# ADP-ribosylation factor GTPase-activating protein glo3 (glo3) in Schizosaccharomyces pombe [Q10367]

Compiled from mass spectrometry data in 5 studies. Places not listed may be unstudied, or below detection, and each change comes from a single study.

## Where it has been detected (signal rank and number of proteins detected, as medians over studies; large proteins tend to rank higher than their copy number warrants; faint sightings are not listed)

* cultured cells  rank 740 of 1800 (4 studies, 590 to 860)

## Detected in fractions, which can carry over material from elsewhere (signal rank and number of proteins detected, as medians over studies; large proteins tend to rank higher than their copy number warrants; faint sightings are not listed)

* cultured cells, culture medium  rank 230 of 2800 (1 study)

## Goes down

* phosphate starvation for 12 h vs phosphate-replete medium [culture medium of Schizosaccharomyces pombe cells grown in defined synthetic medium for 12 h]: 1.9x (n=3)